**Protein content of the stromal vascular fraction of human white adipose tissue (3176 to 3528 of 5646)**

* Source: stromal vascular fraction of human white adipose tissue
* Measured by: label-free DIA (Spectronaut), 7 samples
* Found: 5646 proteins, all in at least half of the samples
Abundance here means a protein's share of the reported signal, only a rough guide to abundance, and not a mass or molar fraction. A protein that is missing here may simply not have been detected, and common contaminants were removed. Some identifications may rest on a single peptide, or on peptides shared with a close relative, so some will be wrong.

rank,gene,protein name,abundance (ppm),found in
3176,TRIM16,Tripartite motif-containing protein 16,26,6/7
3177,TBL1XR1,F-box-like/WD repeat-containing protein TBL1XR1,26,7/7
3178,BNIP2,BCL2/adenovirus E1B 19 kDa protein-interacting protein 2,26,7/7
3179,CLIP2,CAP-Gly domain-containing linker protein 2,26,6/7
3180,RRP12,RRP12-like protein,26,6/7
3181,CTPS1,CTP synthase 1,26,7/7
3182,ISCA2,"Iron-sulfur cluster assembly 2 homolog, mitochondrial",26,6/7
3183,TOMM40L,Mitochondrial import receptor subunit TOM40B,26,7/7
3184,KPNA4,Importin subunit alpha-3,26,6/7
3185,MPV17,Mitochondrial inner membrane protein Mpv17,26,7/7
3186,CCR1,C-C chemokine receptor type 1,26,6/7
3187,GDE1,Glycerophosphodiester phosphodiesterase 1,26,7/7
3188,CASK,Peripheral plasma membrane protein CASK,26,7/7
3189,UBQLN1,Ubiquilin-1,26,7/7
3190,PLCG1,"1-phosphatidylinositol 4,5-bisphosphate phosphodiesterase gamma-1",26,7/7
3191,COL6A6,Collagen alpha-6(VI) chain,26,6/7
3192,SCAF4,SR-related and CTD-associated factor 4,26,7/7
3193,ATG7,Ubiquitin-like modifier-activating enzyme ATG7,26,7/7
3194,TARS2,"Threonine--tRNA ligase, mitochondrial",26,6/7
3195,ALDH1A3,Retinaldehyde dehydrogenase 3,26,7/7
3196,SNX24,Sorting nexin-24,26,5/7
3197,FCHO2,F-BAR domain only protein 2,26,6/7
3198,LANCL2,LanC-like protein 2,26,6/7
3199,TP53BP1,TP53-binding protein 1,26,7/7
3200,SORBS2,Sorbin and SH3 domain-containing protein 2,26,6/7
3201,HOOK3,Protein Hook homolog 3,26,7/7
3202,EFR3A,Protein EFR3 homolog A,26,7/7
3203,EBF3,Transcription factor COE3,26,4/7
3204,SLC1A3,Excitatory amino acid transporter 1,26,5/7
3205,ADSS2,Adenylosuccinate synthetase isozyme 2,26,7/7
3206,CASP6,Caspase-6,26,7/7
3207,UBE4B,Ubiquitin conjugation factor E4 B,26,5/7
3208,SON,Protein SON,26,7/7
3209,CKAP5,Cytoskeleton-associated protein 5,26,6/7
3210,CNN1,Calponin-1,26,6/7
3211,LRRC32,Transforming growth factor beta activator LRRC32,26,5/7
3212,SCO2,"Protein SCO2 homolog, mitochondrial",26,6/7
3213,STK11IP,Serine/threonine-protein kinase 11-interacting protein,26,7/7
3214,LRCH4,Leucine-rich repeat and calponin homology domain-containing protein 4,26,7/7
3215,LMAN2L,VIP36-like protein,26,7/7
3216,DNAJB1,DnaJ homolog subfamily B member 1,26,7/7
3217,PDPK1,3-phosphoinositide-dependent protein kinase 1,26,7/7
3218,FASTKD5,"FAST kinase domain-containing protein 5, mitochondrial",26,7/7
3219,WDR5,WD repeat-containing protein 5,25,7/7
3220,INF2,Inverted formin-2,25,7/7
3221,IGKC,Immunoglobulin kappa constant,25,7/7
3222,P3H1,Prolyl 3-hydroxylase 1,25,7/7
3223,DHODH,"Dihydroorotate dehydrogenase (quinone), mitochondrial",25,7/7
3224,IK,Protein Red,25,7/7
3225,PLPP1,Phospholipid phosphatase 1,25,6/7
3226,RABGAP1,Rab GTPase-activating protein 1,25,7/7
3227,NDUFS4,"NADH dehydrogenase [ubiquinone] iron-sulfur protein 4, mitochondrial",25,7/7
3228,WIPI1,WD repeat domain phosphoinositide-interacting protein 1,25,4/7
3229,HYI,Putative hydroxypyruvate isomerase,25,6/7
3230,UBE2R2,Ubiquitin-conjugating enzyme E2 R2,25,7/7
3231,ISG15,Ubiquitin-like protein ISG15,25,6/7
3232,GSTM5,Glutathione S-transferase Mu 5,25,6/7
3233,KPNA1,Importin subunit alpha-5,25,7/7
3234,SMIM11,Small integral membrane protein 11,25,7/7
3235,SRBD1,S1 RNA-binding domain-containing protein 1,25,6/7
3236,HECTD3,E3 ubiquitin-protein ligase HECTD3,25,7/7
3237,MVD,Diphosphomevalonate decarboxylase,25,6/7
3238,COX6A1,"Cytochrome c oxidase subunit 6A1, mitochondrial",25,7/7
3239,JCAD,Junctional cadherin 5-associated protein,25,5/7
3240,ACOX3,Peroxisomal acyl-coenzyme A oxidase 3,25,6/7
3241,GTF2A2,Transcription initiation factor IIA subunit 2,25,6/7
3242,ADISSP,Adipose-secreted signaling protein,25,7/7
3243,DDX47,Probable ATP-dependent RNA helicase DDX47,25,6/7
3244,LUC7L,Putative RNA-binding protein Luc7-like 1,25,7/7
3245,PPP3CB,Serine/threonine-protein phosphatase 2B catalytic subunit beta isoform,25,7/7
3246,NT5C,"5'(3')-deoxyribonucleotidase, cytosolic type",25,7/7
3247,NUP85,Nuclear pore complex protein Nup85,25,6/7
3248,MAN2B1,Lysosomal alpha-mannosidase,25,7/7
3249,CCZ1B/CCZ1,Vacuolar fusion protein CCZ1 homolog B,25,5/7
3250,SNX15,Sorting nexin-15,25,7/7
3251,CDC42EP4,Cdc42 effector protein 4,25,6/7
3252,HACD4,Very-long-chain (3R)-3-hydroxyacyl-CoA dehydratase 4,25,7/7
3253,SRRM2,Serine/arginine repetitive matrix protein 2,25,7/7
3254,SRPRA,Signal recognition particle receptor subunit alpha,25,7/7
3255,PIN4,Peptidyl-prolyl cis-trans isomerase NIMA-interacting 4,25,7/7
3256,PKN1,Serine/threonine-protein kinase N1,25,7/7
3257,XPC,DNA repair protein complementing XP-C cells,25,7/7
3258,UBE2H,Ubiquitin-conjugating enzyme E2 H,25,6/7
3259,CIAPIN1,Anamorsin,25,7/7
3260,DNM1,Dynamin-1,25,7/7
3261,VPS39,Vam6/Vps39-like protein,25,6/7
3262,TRIM56,E3 ubiquitin-protein ligase TRIM56,25,6/7
3263,TBC1D13,TBC1 domain family member 13,25,5/7
3264,SEC24A,Protein transport protein Sec24A,25,6/7
3265,PPP1R18,Phostensin,25,7/7
3266,MMS19,MMS19 nucleotide excision repair protein homolog,25,7/7
3267,PDP1,"[Pyruvate dehydrogenase [acetyl-transferring]]-phosphatase 1, mitochondrial",25,7/7
3268,STRN3,Striatin-3,25,6/7
3269,ACBD3,Golgi resident protein GCP60,25,7/7
3270,PFDN6,Prefoldin subunit 6,25,7/7
3271,MGAT2,"Alpha-1,6-mannosyl-glycoprotein 2-beta-N-acetylglucosaminyltransferase",25,7/7
3272,PSTPIP2,Proline-serine-threonine phosphatase-interacting protein 2,25,7/7
3273,GSDME,Gasdermin-E,25,5/7
3274,ABCC4,ATP-binding cassette sub-family C member 4,25,7/7
3275,IAH1,Isoamyl acetate-hydrolyzing esterase 1 homolog,25,7/7
3276,PSMD10,26S proteasome non-ATPase regulatory subunit 10,25,7/7
3277,CCDC90B,"Coiled-coil domain-containing protein 90B, mitochondrial",25,7/7
3278,TMEM214,Transmembrane protein 214,25,7/7
3279,ITPA,Inosine triphosphate pyrophosphatase,25,7/7
3280,PRRC2C,Protein PRRC2C,25,6/7
3281,DHCR7,7-dehydrocholesterol reductase,25,6/7
3282,HTRA1,Serine protease HTRA1,25,7/7
3283,PDS5B,Sister chromatid cohesion protein PDS5 homolog B,25,7/7
3284,TSPAN6,Tetraspanin-6,25,6/7
3285,SDF2,Stromal cell-derived factor 2,25,6/7
3286,IKBKG,NF-kappa-B essential modulator,25,6/7
3287,HAAO,"3-hydroxyanthranilate 3,4-dioxygenase",25,6/7
3288,SCO1,"Protein SCO1 homolog, mitochondrial",25,7/7
3289,TXNRD1,"Thioredoxin reductase 1, cytoplasmic",25,7/7
3290,ISY1,Pre-mRNA-splicing factor ISY1 homolog,25,6/7
3291,MAPKAPK2,MAP kinase-activated protein kinase 2,25,7/7
3292,PNPLA8,Calcium-independent phospholipase A2-gamma,25,6/7
3293,RAVER1,Ribonucleoprotein PTB-binding 1,25,7/7
3294,TMOD2,Tropomodulin-2,25,6/7
3295,FRMD4A,FERM domain-containing protein 4A,25,6/7
3296,IFI35,Interferon-induced 35 kDa protein,25,7/7
3297,MEAK7,MTOR-associated protein MEAK7,25,6/7
3298,EDNRA,Endothelin-1 receptor,25,6/7
3299,LSM6,U6 snRNA-associated Sm-like protein LSm6,25,6/7
3300,F5,Coagulation factor V,25,7/7
3301,ABCA9,ATP-binding cassette sub-family A member 9,25,7/7
3302,CAB39L,Calcium-binding protein 39-like,25,7/7
3303,KLC2,Kinesin light chain 2,25,7/7
3304,RANBP10,Ran-binding protein 10,25,7/7
3305,FHOD1,FH1/FH2 domain-containing protein 1,25,7/7
3306,HDGFL2,Hepatoma-derived growth factor-related protein 2,25,7/7
3307,SKIC2,Superkiller complex protein 2,24,7/7
3308,LSM2,U6 snRNA-associated Sm-like protein LSm2,24,6/7
3309,C11orf68,UPF0696 protein C11orf68,24,7/7
3310,NELFCD,Negative elongation factor C/D,24,6/7
3311,DNAJB4,DnaJ homolog subfamily B member 4,24,6/7
3312,SURF1,Surfeit locus protein 1,24,6/7
3313,EEF1E1,Eukaryotic translation elongation factor 1 epsilon-1,24,6/7
3314,TMEM222,Transmembrane protein 222,24,6/7
3315,TMEM11,"Transmembrane protein 11, mitochondrial",24,7/7
3316,G3BP2,Ras GTPase-activating protein-binding protein 2,24,7/7
3317,MIA3,Transport and Golgi organization protein 1 homolog,24,7/7
3318,TNC,Tenascin,24,5/7
3319,RNF185,E3 ubiquitin-protein ligase RNF185,24,6/7
3320,CLN5,Bis(monoacylglycero)phosphate synthase CLN5,24,7/7
3321,GCSH,"Glycine cleavage system H protein, mitochondrial",24,6/7
3322,CYP51A1,Lanosterol 14-alpha demethylase,24,6/7
3323,LIMD2,LIM domain-containing protein 2,24,7/7
3324,EBNA1BP2,Probable rRNA-processing protein EBP2,24,7/7
3325,GNB3,"Isoform of P16520, WD_REPEATS_REGION domain-containing protein",24,7/7
3326,ABHD12,Lysophosphatidylserine lipase ABHD12,24,7/7
3327,ATAD1,Outer mitochondrial transmembrane helix translocase,24,7/7
3328,PELP1,"Proline-, glutamic acid- and leucine-rich protein 1",24,7/7
3329,RPIA,Ribose-5-phosphate isomerase,24,7/7
3330,TXNRD2,"Thioredoxin reductase 2, mitochondrial",24,7/7
3331,TBCD,Tubulin-specific chaperone D,24,7/7
3332,CHURC1-FNTB,"CHURC1-FNTB readthrough, Protein farnesyltransferase subunit beta",24,5/7
3333,RFC4,Replication factor C subunit 4,24,5/7
3334,CD2BP2,CD2 antigen cytoplasmic tail-binding protein 2,24,7/7
3335,RIPOR1,Rho family-interacting cell polarization regulator 1,24,5/7
3336,MRRF,"Ribosome-recycling factor, mitochondrial",24,4/7
3337,RAC1,Ras-related C3 botulinum toxin substrate 1,24,6/7
3338,COQ7,"NADPH-dependent 3-demethoxyubiquinone 3-hydroxylase, mitochondrial",24,7/7
3339,U2SURP,U2 snRNP-associated SURP motif-containing protein,24,7/7
3340,DNAJB2,DnaJ homolog subfamily B member 2,24,7/7
3341,AGL,Glycogen debranching enzyme,24,7/7
3342,MCM5,DNA replication licensing factor MCM5,24,7/7
3343,ENSEMBL:ENSBTAP00000025008,taurus) hypothetical protein,24,6/7
3344,HMBS,Porphobilinogen deaminase,24,7/7
3345,WBP11,WW domain-binding protein 11,24,7/7
3346,MAN2B2,Epididymis-specific alpha-mannosidase,24,7/7
3347,YIPF6,Protein YIPF6,24,7/7
3348,ABHD15,Protein ABHD15,24,6/7
3349,GASK1B,Golgi-associated kinase 1B,24,6/7
3350,TIMMDC1,"Complex I assembly factor TIMMDC1, mitochondrial",24,7/7
3351,LSM4,U6 snRNA-associated Sm-like protein LSm4,24,7/7
3352,CSNK1G1,Casein kinase I isoform gamma-1,24,6/7
3353,MBNL1,Muscleblind-like protein 1,24,7/7
3354,CEP170,Centrosomal protein of 170 kDa,24,7/7
3355,FTO,Alpha-ketoglutarate-dependent dioxygenase FTO,24,7/7
3356,MSH2,DNA mismatch repair protein Msh2,24,6/7
3357,CXCL6,C-X-C motif chemokine 6,24,4/7
3358,MGAM,Maltase-glucoamylase,24,7/7
3359,ERC1,ELKS/Rab6-interacting/CAST family member 1,24,7/7
3360,CPPED1,Serine/threonine-protein phosphatase CPPED1,24,7/7
3361,RAB12,Ras-related protein Rab-12,24,7/7
3362,EXOC8,Exocyst complex component 8,24,7/7
3363,SMARCD2,SWI/SNF-related matrix-associated actin-dependent regulator of chromatin subfamily D member 2,24,7/7
3364,KIF1B,Kinesin-like protein KIF1B,24,6/7
3365,HFE,Hereditary hemochromatosis protein,24,5/7
3366,LETMD1,LETM1 domain-containing protein 1,24,7/7
3367,USP24,Ubiquitin carboxyl-terminal hydrolase 24,24,7/7
3368,SFRP1,Secreted frizzled-related protein 1,24,7/7
3369,REXO2,"Oligoribonuclease, mitochondrial",24,7/7
3370,HIGD1C/HIGD1A,HIG1 domain family member 1C,24,6/7
3371,WDR33,pre-mRNA 3' end processing protein WDR33,24,6/7
3372,PIK3CD,"Phosphatidylinositol 4,5-bisphosphate 3-kinase catalytic subunit delta isoform",24,6/7
3373,ASAP1,"Arf-GAP with SH3 domain, ANK repeat and PH domain-containing protein 1",24,7/7
3374,TRNT1,"CCA tRNA nucleotidyltransferase 1, mitochondrial",24,7/7
3375,MPZL1,Myelin protein zero-like protein 1,24,5/7
3376,TGFB1,Transforming growth factor beta-1 proprotein,24,7/7
3377,PRR12,Proline-rich protein 12,24,5/7
3378,FMNL3,Formin-like protein 3,24,7/7
3379,NMNAT1,Nicotinamide/nicotinic acid mononucleotide adenylyltransferase 1,24,7/7
3380,FUT8,"Alpha-(1,6)-fucosyltransferase",24,7/7
3381,ALOX12,Polyunsaturated fatty acid lipoxygenase ALOX12,24,7/7
3382,INTS3,Integrator complex subunit 3,24,6/7
3383,SLC25A13,"Electrogenic aspartate/glutamate antiporter SLC25A13, mitochondrial",24,7/7
3384,UQCC3,Ubiquinol-cytochrome-c reductase complex assembly factor 3,24,6/7
3385,FBXO3,F-box only protein 3,24,5/7
3386,PRMT5,Protein arginine N-methyltransferase 5,24,7/7
3387,CYP7B1,Cytochrome P450 7B1,23,6/7
3388,GON7,EKC/KEOPS complex subunit GON7,23,5/7
3389,ATP9A,Probable phospholipid-transporting ATPase IIA,23,7/7
3390,ARHGAP26,Rho GTPase-activating protein 26,23,5/7
3391,SIN3A,Paired amphipathic helix protein Sin3a,23,7/7
3392,SMS,Spermine synthase,23,7/7
3393,DCUN1D3,DCN1-like protein 3,23,7/7
3394,FMO3,Flavin-containing monooxygenase 3,23,6/7
3395,PDLIM2,PDZ and LIM domain protein 2,23,7/7
3396,SUOX,"Sulfite oxidase, mitochondrial",23,7/7
3397,GNA12,Guanine nucleotide-binding protein subunit alpha-12,23,5/7
3398,LDHD,"Probable D-lactate dehydrogenase, mitochondrial",23,6/7
3399,LRRFIP1,Leucine-rich repeat flightless-interacting protein 1,23,7/7
3400,FXR1,RNA-binding protein FXR1,23,7/7
3401,SMCHD1,Structural maintenance of chromosomes flexible hinge domain-containing protein 1,23,7/7
3402,HBM,Hemoglobin subunit mu,23,6/7
3403,ACSL5,Long-chain-fatty-acid--CoA ligase 5,23,6/7
3404,ARHGAP9,Rho GTPase-activating protein 9,23,6/7
3405,HARS2,"Histidine--tRNA ligase, mitochondrial",23,6/7
3406,SPTLC2,Serine palmitoyltransferase 2,23,5/7
3407,DENND10,DENN domain-containing protein 10,23,7/7
3408,POLR1A,DNA-directed RNA polymerase I subunit RPA1,23,6/7
3409,TMCC3,Transmembrane and coiled-coil domain protein 3,23,6/7
3410,LILRB1,"Isoform of Q8NHL6, Leukocyte immunoglobulin-like receptor subfamily B member 1",23,4/7
3411,EMC6,ER membrane protein complex subunit 6,23,5/7
3412,SENP3,Sentrin-specific protease 3,23,5/7
3413,APIP,Methylthioribulose-1-phosphate dehydratase,23,7/7
3414,DTD1,D-aminoacyl-tRNA deacylase 1,23,7/7
3415,STXBP5,Syntaxin-binding protein 5,23,7/7
3416,SHTN1,Shootin-1,23,7/7
3417,COL14A1,Collagen alpha-1(XIV) chain,23,5/7
3418,NCOA5,Nuclear receptor coactivator 5,23,7/7
3419,MPST,3-mercaptopyruvate sulfurtransferase,23,7/7
3420,MARK2,Serine/threonine-protein kinase MARK2,23,7/7
3421,CDC16,Cell division cycle protein 16 homolog,23,6/7
3422,DOCK5,Dedicator of cytokinesis protein 5,23,5/7
3423,CTSA,Lysosomal protective protein,23,7/7
3424,LTBP1,Latent-transforming growth factor beta-binding protein 1,23,5/7
3425,TIMM10B,Mitochondrial import inner membrane translocase subunit Tim10 B,23,7/7
3426,PWP1,Periodic tryptophan protein 1 homolog,23,7/7
3427,MROH2B,Maestro heat-like repeat-containing protein family member 2B,23,6/7
3428,CSTF2,Cleavage stimulation factor subunit 2,23,7/7
3429,FAHD2A,"Oxaloacetate tautomerase FAHD2A, mitochondrial",23,7/7
3430,NUBPL,Iron-sulfur cluster transfer protein NUBPL,23,6/7
3431,THEMIS2,Protein THEMIS2,23,6/7
3432,CILP,Cartilage intermediate layer protein 1,23,7/7
3433,MTMR3,"Phosphatidylinositol-3,5-bisphosphate 3-phosphatase MTMR3",23,7/7
3434,PSEN1,Presenilin-1,23,7/7
3435,ELAPOR2,Endosome/lysosome-associated apoptosis and autophagy regulator family member 2,23,6/7
3436,SETMAR,Histone-lysine N-methyltransferase SETMAR,23,7/7
3437,CCDC124,Coiled-coil domain-containing protein 124,23,7/7
3438,JPT1,Jupiter microtubule associated homolog 1,23,7/7
3439,GABARAP,Gamma-aminobutyric acid receptor-associated protein,23,7/7
3440,LMF1,Lipase maturation factor 1,23,5/7
3441,ABCC1,Multidrug resistance-associated protein 1,23,7/7
3442,TACC2,Transforming acidic coiled-coil-containing protein 2,23,6/7
3443,TBK1,Serine/threonine-protein kinase TBK1,23,6/7
3444,FRYL,Protein furry homolog-like,23,6/7
3445,OS9,Protein OS-9,23,6/7
3446,IKBKB,Inhibitor of nuclear factor kappa-B kinase subunit beta,23,7/7
3447,MIER1,Mesoderm induction early response protein 1,23,7/7
3448,UBE2D1,Ubiquitin-conjugating enzyme E2 D1,23,6/7
3449,VAMP7,Vesicle-associated membrane protein 7,23,7/7
3450,FCGR2A,Low affinity immunoglobulin gamma Fc region receptor II-a,23,7/7
3451,FKBP7,Peptidyl-prolyl cis-trans isomerase FKBP7,23,6/7
3452,EARS2,"Nondiscriminating glutamyl-tRNA synthetase EARS2, mitochondrial",23,6/7
3453,VPS28,Vacuolar protein sorting-associated protein 28 homolog,23,7/7
3454,NPR1,Atrial natriuretic peptide receptor 1,23,7/7
3455,ARMCX3,Armadillo repeat-containing X-linked protein 3,23,7/7
3456,VSIR,V-type immunoglobulin domain-containing suppressor of T-cell activation,23,7/7
3457,TSSC4,U5 small nuclear ribonucleoprotein TSSC4,23,5/7
3458,NUP37,Nucleoporin Nup37,23,6/7
3459,ACP6,Lysophosphatidic acid phosphatase type 6,23,4/7
3460,SDSL,Serine dehydratase-like,23,6/7
3461,PPM1G,Protein phosphatase 1G,23,7/7
3462,DRG1,Developmentally-regulated GTP-binding protein 1,23,7/7
3463,HTT,Huntingtin,23,7/7
3464,NRBP2,Nuclear receptor-binding protein 2,23,4/7
3465,EXOSC9,Exosome complex component RRP45,23,7/7
3466,KIFBP,KIF-binding protein,23,7/7
3467,IL4I1,L-amino-acid oxidase,23,5/7
3468,PLXNA1,Plexin-A1,23,7/7
3469,PGM3,Phosphoacetylglucosamine mutase,23,6/7
3470,ARMC1,Armadillo repeat-containing protein 1,23,7/7
3471,VPS33B,Vacuolar protein sorting-associated protein 33B,22,6/7
3472,GSTA5,Glutathione S-transferase A5,22,5/7
3473,TMEM175,Endosomal/lysosomal proton channel TMEM175,22,6/7
3474,TEX10,Testis-expressed protein 10,22,7/7
3475,HERC4,Probable E3 ubiquitin-protein ligase HERC4,22,7/7
3476,ABCB8,Mitochondrial potassium channel ATP-binding subunit,22,7/7
3477,NIPSNAP1,Protein NipSnap homolog 1,22,6/7
3478,CDK16,Cyclin-dependent kinase 16,22,6/7
3479,ALG13,UDP-N-acetylglucosamine transferase subunit ALG13,22,6/7
3480,ADI1,Acireductone dioxygenase,22,6/7
3481,STX12,Syntaxin-12,22,7/7
3482,PRPF38B,Pre-mRNA-splicing factor 38B,22,6/7
3483,ABCF3,ATP-binding cassette sub-family F member 3,22,7/7
3484,NEGR1,Neuronal growth regulator 1,22,6/7
3485,GIGYF2,GRB10-interacting GYF protein 2,22,6/7
3486,PACS1,Phosphofurin acidic cluster sorting protein 1,22,6/7
3487,SLC30A1,Proton-coupled zinc antiporter SLC30A1,22,7/7
3488,RABGGTA,Geranylgeranyl transferase type-2 subunit alpha,22,7/7
3489,FRMPD3,FERM and PDZ domain-containing protein 3,22,6/7
3490,GPR89A/GPR89B,Golgi pH regulator A,22,5/7
3491,TRMT112,Multifunctional methyltransferase subunit TRM112-like protein,22,6/7
3492,PPP1R10,Serine/threonine-protein phosphatase 1 regulatory subunit 10,22,5/7
3493,PPP2R2D,Serine/threonine-protein phosphatase 2A 55 kDa regulatory subunit B delta isoform,22,7/7
3494,CISD3,"CDGSH iron-sulfur domain-containing protein 3, mitochondrial",22,6/7
3495,EDF1,Endothelial differentiation-related factor 1,22,6/7
3496,LIG3,DNA ligase 3,22,7/7
3497,TACC1,Transforming acidic coiled-coil-containing protein 1,22,7/7
3498,H2AC20/H2AC18,Histone H2A type 2-C,22,7/7
3499,GOLGB1,Golgin subfamily B member 1,22,7/7
3500,GPRC5A,Retinoic acid-induced protein 3,22,5/7
3501,ITPR3,"Inositol 1,4,5-trisphosphate-gated calcium channel ITPR3",22,7/7
3502,PKP4,Plakophilin-4,22,7/7
3503,MRPL49,Large ribosomal subunit protein mL49,22,7/7
3504,PAPSS2,Bifunctional 3'-phosphoadenosine 5'-phosphosulfate synthase 2,22,7/7
3505,SIRT3,"NAD-dependent protein deacetylase sirtuin-3, mitochondrial",22,7/7
3506,RAB20,Ras-related protein Rab-20,22,4/7
3507,DAGLB,Diacylglycerol lipase-beta,22,7/7
3508,PIP4P2,"Type 2 phosphatidylinositol 4,5-bisphosphate 4-phosphatase",22,6/7
3509,ALG1,Chitobiosyldiphosphodolichol beta-mannosyltransferase,22,7/7
3510,PTDSS2,Phosphatidylserine synthase 2,22,4/7
3511,PLSCR1,Phospholipid scramblase 1,22,7/7
3512,TASOR,Protein TASOR,22,5/7
3513,AOX1,Aldehyde oxidase,22,7/7
3514,CLMP,CXADR-like membrane protein,22,6/7
3515,VPS11,Vacuolar protein sorting-associated protein 11 homolog,22,7/7
3516,FCSK,L-fucose kinase,22,7/7
3517,STK24,Serine/threonine-protein kinase 24,22,7/7
3518,ELP3,Elongator complex protein 3,22,6/7
3519,ATXN3,Ataxin-3,22,5/7
3520,PIEZO1,Piezo-type mechanosensitive ion channel component 1,22,7/7
3521,HGSNAT,Heparan-alpha-glucosaminide N-acetyltransferase,22,7/7
3522,BORCS8,BLOC-1-related complex subunit 8,22,7/7
3523,ZC3HAV1,Zinc finger CCCH-type antiviral protein 1,22,7/7
3524,RASGRP2,RAS guanyl-releasing protein 2,22,7/7
3525,RAB9A,Ras-related protein Rab-9A,22,6/7
3526,ASMTL,Probable bifunctional dTTP/UTP pyrophosphatase/methyltransferase protein,22,7/7
3527,DENND4C,DENN domain-containing protein 4C,22,7/7
3528,RPL29,Large ribosomal subunit protein eL29,22,7/7